**Pseudomonas aeruginosa Homocysteine synthase (metY)**

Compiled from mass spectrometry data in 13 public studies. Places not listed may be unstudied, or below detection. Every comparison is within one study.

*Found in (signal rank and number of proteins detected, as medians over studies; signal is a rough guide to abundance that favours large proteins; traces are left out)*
• pellicle biofilm | rank 150 of 1800 (1 study)
• cultured cells | rank 930 of 2800 (11 studies, middle half 730 to 1100)
• cultured cells (Pseudomonas aeruginosa with Pseudomonas phage phiKZ) | rank 960 of 3000 (2 studies, 880 to 1000)
• cultured cells (Pseudomonas aeruginosa with Pseudomonas phage WCHPA-P1) | rank 1100 of 3400 (1 study)
• intracellular in epithelial cells (Pseudomonas aeruginosa with Homo sapiens) | rank 1400 of 4200 (1 study)

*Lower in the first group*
• carbenicillin (4 h) vs untreated 4 h control, in Pseudomonas aeruginosa clinical isolate LESB58 grown in cation-adjusted Mueller-Hinton broth: 1.8× (n=4)
• oxaborole-resistant mutant 7 vs wild type, in Pseudomonas aeruginosa cultured in LB medium to early stationary phase: 1.5× (n=4)
• oxaborole-resistant mutant 11 vs wild type, in Pseudomonas aeruginosa cultured in LB medium to early stationary phase: 1.5× (n=4)